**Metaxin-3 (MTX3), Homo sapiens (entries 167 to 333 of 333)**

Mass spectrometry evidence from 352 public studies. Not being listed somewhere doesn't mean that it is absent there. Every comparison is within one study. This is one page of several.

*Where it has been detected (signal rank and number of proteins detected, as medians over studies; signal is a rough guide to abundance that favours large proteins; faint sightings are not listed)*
• embryonic stem cells: rank 4500 of 8100 (4 studies, 3300 to 5100)
• LM2 cells: rank 4300 of 7400 (1 study)
• hepatic stellate cells: rank 4000 of 6400 (1 study)
• breast tumor: rank 4100 of 6700 (1 study)
• DLD-1 cells: rank 4900 of 9300 (2 studies, 3700 to 6000)
• astrocytes: rank 3800 of 5600 (1 study)
• A375R cells: rank 3800 of 5600 (1 study)
• gastric cancer cell lines: rank 4400 of 7500 (1 study)
• HT-1080 cells: rank 4700 of 8500 (2 studies, 4600 to 4900)
• A2780 cells: rank 4500 of 7600 (2 studies, 3800 to 5100)
• OVCAR-8 cells: rank 4100 of 6300 (2 studies, 4000 to 4200)
• CD4+ T cells: rank 4500 of 7700 (1 study)
• MRC-5 cells: rank 4000 of 5900 (1 study)
• iPSC-derived endothelial cells: rank 4300 of 6700 (1 study)
• HEK293 cells: rank 4500 of 7400 (18 studies, middle half 3900 to 4800)
• iPSC-derived astrocytes: rank 4300 of 6800 (4 studies, 2600 to 4600)
• EBC-1 cells: rank 4400 of 7100 (1 study)
• NCI-H2030 cells: rank 4100 of 6200 (1 study)
• MM.1S cells: rank 4800 of 8300 (1 study)
• NB1 cells: rank 4800 of 8300 (2 studies, 3700 to 5800)
• trophectoderm-like cells: rank 4900 of 8600 (1 study)
• hTERT RPE-1 cells: rank 4400 of 7100 (1 study)
• THP-1 cells: rank 4100 of 6100 (3 studies, 1500 to 4300)
• SK-MEL-2 cells: rank 4300 of 6600 (1 study)
• cultured breast cell line: rank 4400 of 6900 (1 study)
• LS180 cells: rank 5500 of 11000 (1 study)
• MEL202 R625G-DEG cells: rank 4700 of 7900 (1 study)
• liver: rank 4300 of 6500 (2 studies, 3600 to 5000)
• MCF7 and T47D cells: rank 4600 of 7400 (1 study)
• iPSC-derived macrophages: rank 5100 of 9100 (1 study)
• MFM223 and MDA-MB-231 cells: rank 4500 of 6900 (1 study)
• bone marrow plasma cells: rank 4100 of 5900 (1 study)
• foreskin fibroblasts: rank 4600 of 7200 (1 study)
• OV81.2 cells: rank 4600 of 7200 (1 study)
• ovarian clear cell carcinoma cells: rank 4200 of 6100 (1 study)
• A673 cells: rank 4300 of 6300 (1 study)
• renal proximal tubular epithelial cells: rank 4300 of 6400 (1 study)
• placenta barrier model: rank 4600 of 7200 (1 study)
• TT cells: rank 4900 of 8100 (1 study)
• iPSC-derived dopaminergic neurons: rank 5100 of 8800 (1 study)
• HPAC cells: rank 4300 of 6100 (1 study)
• RKO cells: rank 4500 of 6600 (2 studies, 4000 to 4900)
• giant cell tumor of bone cells: rank 4600 of 7000 (1 study)
• Ishikawa cells: rank 4500 of 6800 (1 study)
• BT-549 cells: rank 4800 of 7500 (1 study)
• MDA-MB-468 cells: rank 5200 of 8800 (2 studies, 4300 to 6200)
• ARPE-19 cells: rank 5100 of 8300 (1 study)
• cultured cancer cells: rank 5100 of 8300 (1 study)
• HFFF2 cells: rank 4600 of 6700 (1 study)
• SW620 cells: rank 5000 of 7900 (1 study)
• HMy2.C1R cells: rank 5000 of 7700 (1 study)
• HEK293 Flp-In cells: rank 5200 of 8400 (1 study)
• exocrine pancreas: rank 4600 of 6700 (1 study)
• bone marrow mesenchymal stem cells: rank 4800 of 7100 (1 study)
• osteosarcoma cells: rank 4800 of 7100 (1 study)
• SW1463 cells: rank 5300 of 8600 (1 study)
• HFFF2 cells (Homo sapiens with Human betaherpesvirus 5): rank 4800 of 6800 (1 study)
• synovial membrane: rank 4800 of 7000 (1 study)
• HFFF-TERT fibroblasts (Homo sapiens with Human betaherpesvirus 5): rank 5200 of 7800 (1 study)
• HT-29 cells: rank 5700 of 9100 (3 studies, 3800 to 6200)
• SW480 cells: rank 5300 of 7900 (1 study)
• JJN-3 cells: rank 5500 of 8400 (1 study)
• ovarian tumor: rank 5700 of 8900 (1 study)
• SK-MEL-147 cells: rank 5500 of 8000 (1 study)
• BT-20 cells: rank 5600 of 8100 (1 study)
• COR-L24 cells: rank 5900 of 8500 (1 study)
• colorectal tumor: rank 6600 of 10000 (1 study)
• 1321N1 cells: rank 6900 of 11000 (1 study)

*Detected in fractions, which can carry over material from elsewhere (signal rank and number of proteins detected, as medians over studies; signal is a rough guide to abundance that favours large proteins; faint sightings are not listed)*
• HCT116 cells, mitochondria: rank 480 of 2700 (1 study)
• SH-SY5Y cells, mitochondria: rank 540 of 3000 (1 study)
• HEK293 cells, mitochondria: rank 1500 of 7000 (2 studies, 1200 to 1700)
• cerebral cortex, synaptoneurosomes: rank 1300 of 5400 (1 study)

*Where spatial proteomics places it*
• mitochondrion: U2OS cells, NCI-H1568 cells, NCI-H1975 cells, NCI-H2009 cells, NCI-H727 cells, Flp-In 293 cells, MRC-5 cells, fibroblasts, liver, HEK293 cells, SGBS adipocytes, iNeurons, iPSC-CMs, A549 cells
• mitochondrial membrane: HCC827 cells, MCF7 cells, NCI-H322 cells, U251 cells

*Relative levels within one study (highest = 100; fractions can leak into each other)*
• central nervous system cancer cell lines 100, autonomic ganglia cancer cell lines 96, endometrium cancer cell lines 95, prostate cancer cell lines 89, down to haematopoietic and lymphoid cancer cell lines 30
• T47D cells 100, HCC1419 cells 84, MCF7 cells 82, CAL-51 cells 68, down to SUM149PT cells 50
• SUM185PE cells 100, MDA-MB-231 cells 75, HCC2157 cells 67, HCC1937 cells 64, down to HCC1599 cells 44
• A375 cells 100, SH-4 cells 95, SK-MEL-1 cells 81, SK-MEL-3 cells 75, down to G-361 cells 49
• MN-60 cells 100, TANOUE cells 91, CCRF-CEM cells 87, MOLT-16 cells 83, down to DND-41 cells 7
• SU.86.86 cells 100, TT cells 61, COR-L24 cells 38
• LNCaP cells 100, RKO cells 29, HepG2 cells 29, MCF7 cells 20, down to Jurkat cells 6
• fractions of MDA-MB-231 cells: blebbisomes 100, motile vesicles 43, large extracellular vesicles 15, small extracellular vesicles 6

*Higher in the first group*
• osteogenic induction for 14 days vs growth medium (day 0), mock control cells [human ASC/TERT1 adipose-derived mesenchymal stem cells carrying an empty vector]: 2× (n=3)
• day 25 vs day 0 of differentiation [human cerebral organoids derived from stem cells]: 1.5× (n=4)
• covalent PIN1 inhibitor CL41 vs DMSO [cultured human cells]: 1.4× (n=2)
• 30 days of differentiation vs undifferentiated stem cells [human neocortex-derived neuroepithelial stem cell cultures]: 1.7× (n=3)
• 60 days of differentiation vs undifferentiated stem cells [human neocortex-derived neuroepithelial stem cell cultures]: 3.3× (n=3)
• 90 days of differentiation vs undifferentiated stem cells [human neocortex-derived neuroepithelial stem cell cultures]: 3.1× (n=3)
• 120 days of differentiation vs undifferentiated stem cells [human neocortex-derived neuroepithelial stem cell cultures]: 2.5× (n=2)
• embryoid body differentiation vs undifferentiated stem cells [embryoid bodies differentiated from human HS980 embryonic stem cells vs human HS980 embryonic stem cells]: 2.4× (n=3)
• chloroquine vs untreated [human Hap1 cells]: 2.1× (n=2)
• hypoxia (1% O2, 1 week) vs normoxia (21% O2) [human HEK293 wild-type cells]: 1.6× (n=3)
• chronic heat stress 39 °C for 1 day vs 37 °C, Hsp90α knockout [human HEK293T cells]: 1.6× (n=3)
• chronic heat stress 39 °C for 4 days vs 37 °C, Hsp90α knockout [human HEK293T cells]: 1.6× (n=3)
• chronic heat stress 39 °C for 4 days vs 37 °C, Hsp90β knockout [human HEK293T cells]: 1.7× (n=3)
• MVA infection with cytosine arabinoside (18 h) vs mock-infected [human HFFF-TERT telomerase-immortalised foreskin fibroblasts]: 1.4× (n=2)
• narciclasine (24 h) vs DMSO [human HMC3 microglial cells]: 1.6× (n=3)
• Torin2 (24 h) vs DMSO [human HMC3 microglial cells]: 2× (n=3)
• RSL3 vs vehicle (DMSO) [human HT-1080 fibrosarcoma cells]: 1.3× (n=3)
• PHD2 and GSTP1 double knockout vs control [human HT29 colorectal cancer cells]: 1.6× (n=3)
• day 2 vs day 0 of neuronal differentiation [H9 human embryonic stem cells differentiating into induced neurons by NGN2 induction]: 1.6× (n=2)
• day 4 vs day 0 of neuronal differentiation [H9 human embryonic stem cells differentiating into induced neurons by NGN2 induction]: 1.8× (n=2)
• day 6 vs day 0 of neuronal differentiation [H9 human embryonic stem cells differentiating into induced neurons by NGN2 induction]: 1.6× (n=2)
• day 8 vs day 0 of neuronal differentiation [H9 human embryonic stem cells differentiating into induced neurons by NGN2 induction]: 1.9× (n=2); this study has 2 more such comparisons
• day 7 of neuronal induction vs undifferentiated iPSCs [human iPSC-derived cells carrying doxycycline-inducible NGN2, cultured feeder-free]: 1.6× (n=3)
• day 14 of neuronal induction vs undifferentiated iPSCs [human iPSC-derived cells carrying doxycycline-inducible NGN2, cultured feeder-free]: 1.5× (n=3)
• day 3 of neuronal differentiation vs undifferentiated iPSCs [human KOLF2.1J iPSCs differentiated into neurons in culture]: 1.8× (n=5)
• day 7 of neuronal differentiation vs undifferentiated iPSCs [human KOLF2.1J iPSCs differentiated into neurons in culture]: 2.3× (n=5)
• day 10 of neuronal differentiation vs undifferentiated iPSCs [human KOLF2.1J iPSCs differentiated into neurons in culture]: 1.6× (n=5)
• day 14 of neuronal differentiation vs undifferentiated iPSCs [human KOLF2.1J iPSCs differentiated into neurons in culture]: 1.7× (n=5)
• day 1 vs day 0 of doxycycline-induced NGN3 differentiation [human NGN3-inducible iPSC-derived neurons (NGN3m line) differentiated in culture]: quantified only in Day 1 (n=3)
• day 3 vs day 0 of doxycycline-induced NGN3 differentiation [human NGN3-inducible iPSC-derived neurons (NGN3m line) differentiated in culture]: quantified only in Day 3 (n=3)
• day 5 vs day 0 of doxycycline-induced NGN3 differentiation [human NGN3-inducible iPSC-derived neurons (NGN3m line) differentiated in culture]: quantified only in Day 5 (n=3)
• day 7 of differentiation vs day 0 iPSCs [human Ff-I01 iPSCs differentiated into hepatocyte-like cells in 2D culture]: 1.8× (n=3)
• day 9 of differentiation vs day 0 iPSCs [human Ff-I01 iPSCs differentiated into hepatocyte-like cells in 2D culture]: 1.3× (n=3)
• day 11 of differentiation vs day 0 iPSCs [human Ff-I01 iPSCs differentiated into hepatocyte-like cells in 2D culture]: 1.4× (n=3)
• day 13 of differentiation vs day 0 iPSCs [human Ff-I01 iPSCs differentiated into hepatocyte-like cells in 2D culture]: 1.5× (n=3)
• differentiation day 2 (48 h) vs proliferating myoblasts (day -1) [immortalized human KM155C25 skeletal muscle satellite cells]: 1.4× (n=3)
• differentiation day 3 (72 h) vs proliferating myoblasts (day -1) [immortalized human KM155C25 skeletal muscle satellite cells]: 1.6× (n=3)
• differentiation day 4 (96 h) vs proliferating myoblasts (day -1) [immortalized human KM155C25 skeletal muscle satellite cells]: 1.9× (n=3)
• compound T (48 h) vs DMSO [human LNCaP cells]: 1.6× (n=3)
• STARD7 shRNA knockdown vs control shRNA [human MCF7 breast cancer cells]: 1.5× (n=3)
• day 10 vs day 1 of differentiation, without IGF1 [primary human myotubes differentiated in culture from skeletal muscle myoblasts in serum-free medium]: 1.6× (n=4)
• day 59 duct-like organoids vs day 13 pancreatic progenitors [pancreatic cells differentiated in vitro from human embryonic stem cell line HUES8]: 1.5× (n=3)
• 5 uM brequinar (24 h) vs DMSO [human PaTu-8988T pancreatic cancer cells]: 1.3× (n=3)
• doxycycline-induced EWSR1-FLI1 knockdown vs untreated [human RD-ES Ewing sarcoma cells with doxycycline-inducible EWSR1-FLI1 shRNA]: 1.5× (n=3)
• day 18 vs day 0 of neuronal induction, 3D culture [human ReNcell neural stem cells differentiated into neurons]: 1.8× (n=2)
• 10 µM TBBPA vs DMSO (8 days) [in vitro differentiated human SGBS adipocytes]: 1.5× (n=4)
• differentiated vs undifferentiated, wild type [human SH-SY5Y neuroblastoma cells]: 1.9× (n=3)
• differentiation for 10 days vs undifferentiated, wild type [human SH-SY5Y neuroblastoma cells]: 1.9× (n=3)
• 8 days vs 0 min of differentiation [human pluripotent stem cells differentiating into cerebral organoids]: 1.3× (n=4)
• temozolomide for 3 days vs untreated [human U251 glioblastoma cells under continuous temozolomide treatment]: 1.7× (n=5)
• temozolomide for 6 days vs untreated [human U251 glioblastoma cells under continuous temozolomide treatment]: 2.2× (n=5)
• temozolomide for 10 days vs untreated [human U251 glioblastoma cells under continuous temozolomide treatment]: 1.7× (n=5)

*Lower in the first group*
• Alzheimer's disease (Braak 4-6) vs non-demented controls (Braak 0-3) [frontal cortex tissue homogenates from human donors]: 1.6× (n=30)
• GTPBP8 knockout vs wild type [mitochondria isolated from human HEK293 cells]: 3.4× (n=3)
• 48 h after enzymatic dissociation vs undissociated monolayer [human induced pluripotent stem cell-derived retinal pigment epithelium monolayers]: 1.4× (n=3)

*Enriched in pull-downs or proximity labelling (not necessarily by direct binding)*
• TOM20-miniTurbo BioID vs CPT1A-miniTurbo BioID control [streptavidin pull-downs of biotinylated proteins from human HCT116 cells expressing endogenous miniTurbo fusions]: 4.3× (n=2)
• AGT-Mi-expressing cells vs untransfected cells, anti-AGT pull-down [anti-AGT immunoprecipitates from human HEK293 cells]: 8.5× (n=3)
• APEX2-ULK1 vs APEX2 alone, both with non-targeting siRNA [APEX2 proximity-labelling streptavidin pull-downs from human HEK293 Flp-In T-REx cells]: 5.5× (n=3)
• APEX2-ULK1 vs APEX2 alone, both with FIP200 siRNA [APEX2 proximity-labelling streptavidin pull-downs from human HEK293 Flp-In T-REx cells]: 4.8× (n=3)
• FLAG-TOM20 pull-down vs control pull-down [anti-FLAG pull-downs of mitochondria from human HEK293 Flp-In T-REx cells]: 18× (n=4)
• TOMM22-FLAG pull-down vs empty vector control [anti-FLAG pull-downs from mitochondria of human HEK293T cells]: quantified only in TOMM22-FLAG (n=3)
• TOMM22-FLAG pull-down vs empty vector pull-down [anti-FLAG pull-downs from mitochondria of human HEK293T cells]: quantified only in TOMM22-FLAG (n=4)
• TOMM22-FLAG pull-down vs empty vector pull-down, both after tBu-PhoX crosslinking [anti-FLAG pull-downs from mitochondria of human HEK293T cells]: quantified only in TOMM22-FLAG crosslinked (n=5)
• AFG3L2-His pull-down vs cells without His-tagged bait [anti-His pull-downs from human HEK293T Flp-In T-REx cells after DSP cross-linking and digitonin lysis]: 6.8× (n=4)
• AFG3L2 E408Q-His pull-down vs cells without His-tagged bait [anti-His pull-downs from human HEK293T Flp-In T-REx cells after DSP cross-linking and digitonin lysis]: 9.1× (n=4)
• wild-type envelope pull-down vs control pull-down [anti-FLAG pull-downs from human Huh7 cells expressing FLAG-tagged dengue virus envelope protein]: quantified only in Huh7 WT E (n=3)
• E273T envelope pull-down vs control pull-down [anti-FLAG pull-downs from human Huh7 cells expressing FLAG-tagged dengue virus envelope protein]: quantified only in Huh7 E273T (n=3)
• APEX2-ULK1 wild type vs APEX2 alone, both tethered to mitochondria [APEX2 proximity-labelling streptavidin pull-downs from human U2OS Flp-In T-REx cells expressing mitochondria-anchored FRB-FIS1]: 5.3× (n=3)
• APEX2-ULK1-K46I vs APEX2 alone, both tethered to mitochondria [APEX2 proximity-labelling streptavidin pull-downs from human U2OS Flp-In T-REx cells expressing mitochondria-anchored FRB-FIS1]: 5.5× (n=3)

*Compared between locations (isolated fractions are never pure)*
• density fraction 7 (mitochondria-enriched EVs) vs fraction 4 (endo-lysosomal-enriched EVs) [extracellular vesicles isolated by density gradient from postmortem brain tissue of individuals with Alzheimer's disease]: 3.8× higher (n=8)
• membrane/organelle fraction vs cytosol, resting cells [Homo sapiens CD4+ T cells]: 2.1× higher (n=3)
• HepG2 cells vs PH5CH hepatocytes [Homo sapiens]: 2.2× higher (n=3)
• MoVes vs small EVs [extracellular vesicles from human MDA-MB-231 breast cancer cells]: 7× higher (n=3)
• PC3 vs 22RV1 cells, both vehicle controls in full medium [Homo sapiens]: 2.7× lower (n=2)

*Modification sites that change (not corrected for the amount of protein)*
• S249 phosphorylation (Q5HYI7): Salmonella infection (2 h) vs uninfected [human HCT116 cells]: 1.8× higher (n=3)
• S249 phosphorylation (Q5HYI7): okadaic acid vs untreated [human retinal pigment epithelial cells]: 4.6× higher (n=3)
• S284 phosphorylation (Q5HYI7): 10% serum (10 min) vs untreated [human HaCaT cells]: 2× lower (n=4)
• S284 phosphorylation (Q5HYI7): 2 µM rosiglitazone vs solvent control [differentiated human SGBS adipocytes at day 12]: 4.8× higher (n=4)
• S311 phosphorylation (Q5HYI7): cisplatin for 24 h vs untreated, V5-CT45 cells [human OVCAR5 ovarian cancer cells]: 1.9× lower (n=4)
• S311 phosphorylation (Q5HYI7): vvDD-IL2 vaccinia virus infection vs mock [human PANC-1 pancreatic carcinoma cells]: 1.4× higher (n=4)
• S311 phosphorylation (Q5HYI7): DYRK1B-SFB overexpression (doxycycline, 36 h) vs DYRK1B control line [human RPE1 epithelial cells]: 1.7× lower (n=2)
• S311 phosphorylation (Q5HYI7): DYRK1A(WT)-SFB overexpression vs parental [human RPE-1 retinal pigment epithelial cells]: 2× higher (n=4)
• S311 phosphorylation (Q5HYI7): kinase-dead DYRK1A(K188R)-SFB vs wild-type DYRK1A-SFB overexpression [human RPE-1 retinal pigment epithelial cells]: 2.2× lower (n=4)
• S311 phosphorylation (Q5HYI7): 8 days vs 0 min of differentiation [human pluripotent stem cells differentiating into cerebral organoids]: 1.6× higher (n=4)
• S311 phosphorylation (Q5HYI7): ionizing irradiation vs untreated, urea lysis [human U2OS osteosarcoma cells]: 1.9× lower (n=3)